## Ntng2 Netrin-G2, Mus musculus

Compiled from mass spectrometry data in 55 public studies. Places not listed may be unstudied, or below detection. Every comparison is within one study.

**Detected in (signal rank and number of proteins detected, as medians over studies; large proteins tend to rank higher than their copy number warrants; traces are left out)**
frontal cortex	no. 2100 of 5400 (2 studies, 550 to 3700)
hippocampal neurons	no. 2900 of 7300 (2 studies, 2400 to 3500)
retina	no. 2900 of 6900 (2 studies, 1800 to 3900)
dentate gyrus	no. 2400 of 4700 (1 study)
cerebral cortex	no. 2900 of 6700 (8 studies, middle half 2200 to 4000)
primary neurons	no. 3900 of 9200 (1 study)
hippocampus	no. 3200 of 5800 (17 studies, middle half 2400 to 3800)
prefrontal cortex	no. 3900 of 6300 (2 studies, 3700 to 4200)
nucleus accumbens	no. 3700 of 5400 (1 study)
brain	no. 4200 of 6800 (14 studies, middle half 3600 to 4500)
cortex	no. 4400 of 6700 (1 study)
cortical neurons	no. 4800 of 7700 (2 studies, 4600 to 5000)
mast cells	no. 4400 of 6600 (1 study)
glomeruli	no. 5900 of 9700 (1 study)

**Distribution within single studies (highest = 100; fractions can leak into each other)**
cerebral cortex 100, hippocampus 100, cerebellum 33

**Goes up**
brain of C57BL/6J mice; 4 weeks vs 1 week of age: 1.8× (n=9)
cerebrospinal fluid of 3-month-old C57BL/6J mice; pexidartinib (PLX3397) microglia depletion vs untreated control: 2.5× (n=9)
cultured primary mouse mast cells; IL-4 vs untreated: 1.7× (n=4)
cultured primary mouse mast cells; IgE and IL-4 vs untreated: 1.9× (n=4)
cultured primary mouse mast cells; IL-4 and IL-33 vs untreated: 2.1× (n=4)
cultured primary mouse mast cells; IgE, IL-4 and IL-33 vs untreated: 2.1× (n=4)
in vitro-expanded IL-17-producing γδ T cells from mouse lymph nodes; IL-1β and IL-23 (psoriatic) vs IL-7 alone (homeostatic): 2.7× (n=12)

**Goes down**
isolated glomeruli of mice; anti-THSD7A IgG vs control IgG, in wild-type mice: 1.7× (n=7)

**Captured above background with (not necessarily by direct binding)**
primary hippocampal neurons from wild-type neonatal mice cultured to DIV12, biotinylated by antibody-guided proximity labeling; anti-IgLON5 antibody-induced IgLON5 cluster proximity labeling vs control IgG labeling: 18× (n=4)

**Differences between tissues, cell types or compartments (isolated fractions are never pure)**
Mus musculus; cerebellum vs frontal cortex: 3.3× lower (n=8)
Mus musculus; cranial vs spinal motor neurons, both untreated at 0 h: 3.2× higher (n=2)